== Caenorhabditis elegans rps-25 – Small ribosomal subunit protein eS25 ==

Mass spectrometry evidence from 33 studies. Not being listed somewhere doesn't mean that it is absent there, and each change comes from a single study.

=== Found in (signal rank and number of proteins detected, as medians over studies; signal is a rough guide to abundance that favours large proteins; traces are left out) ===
• whole body | #76 of 5100 (8 studies, middle half 40 to 200)
• adult worm | #58 of 2100 (1 study)
• whole organism | #100 of 4100 (6 studies, 22 to 660)
• L4 larva | #110 of 3800 (2 studies, 62 to 160)
• larva | #120 of 3300 (1 study)
• gonad | #120 of 2500 (1 study)
• gravid adult | #140 of 3400 (1 study)
• embryo | #110 of 1900 (1 study)
• whole animal | #260 of 4700 (4 studies, 190 to 480)
• intestine | #180 of 2100 (1 study)
• germline | #120 of 720 (1 study)
• dauer larva | #280 of 3100 (1 study)
• whole worm | #220 of 1400 (1 study)
• young adult | #430 of 3000 (4 studies, 250 to 890)

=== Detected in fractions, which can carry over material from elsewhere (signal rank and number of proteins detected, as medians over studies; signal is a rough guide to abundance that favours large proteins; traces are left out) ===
• L4 larva, mitochondria | #93 of 5900 (1 study)
• whole animal, polysomes | #110 of 2900 (1 study)
• whole-animal lysate, insoluble fraction | #270 of 2700 (1 study)
• whole-animal lysate, soluble fraction | #330 of 4000 (1 study)
• whole animal, insoluble fraction | #670 of 3900 (1 study)

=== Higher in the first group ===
• L3 larvae (exiting dauer) vs dauer larvae, in whole daf-2(e1370) mutant Caenorhabditis elegans larvae: 3.4-fold (n=3)
• added Hsp16.2 vs no added chaperone, in insoluble fraction of lysate from non-synchronized hsp-17 deletion Caenorhabditis elegans heated at 37 °C: 3.5-fold (n=4)

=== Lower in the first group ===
• adult day 10 vs adult day 1, in single whole adult Caenorhabditis elegans worms: 2.1-fold (n=10)
• adult day 5 vs adult day 1, in single whole adult Caenorhabditis elegans worms: 2.4-fold (n=11)
• added Hsp17 vs no added chaperone, in soluble fraction of lysate from non-synchronized hsp-17 deletion Caenorhabditis elegans heated at 37 °C: 1.5-fold (n=4)
• day 5 vs day 1 of adulthood, wild type, in whole adult C. elegans worms: 4-fold (n=4)
• day 15 vs day 1 of adulthood, wild type, in whole adult C. elegans worms: 3.2-fold (n=4)
• adult day 12 vs adult day 2, both control RNAi, in whole adult Caenorhabditis elegans worms fed E. coli HT115: 1.9-fold (n=5)
• 200 µg/mL silica nanoparticles vs water mock control, in whole 4-day-old adult Caenorhabditis elegans EG1285 unc-47p::GFP GABAergic reporter worms: 2.6-fold (n=6)

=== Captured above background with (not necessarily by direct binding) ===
• TEBP-2::GFP IP vs untagged N2 IP, in anti-GFP immunoprecipitates from benzonase-treated extracts of Caenorhabditis elegans embryos: 2.2-fold (n=4, technical repeats)